Title: Sus scrofa LOC100516390, AAA domain-containing protein

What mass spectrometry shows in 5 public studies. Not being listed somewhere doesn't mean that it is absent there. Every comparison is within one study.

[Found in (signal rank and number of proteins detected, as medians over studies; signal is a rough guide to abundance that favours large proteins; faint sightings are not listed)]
* liver  #2300 of 5600 (1 study)
* pituitary gland  #2800 of 6400 (1 study)
* endometrium  #2500 of 5100 (1 study)
* kidney  #2100 of 3300 (1 study)
* pancreas  #3300 of 6000 (1 study)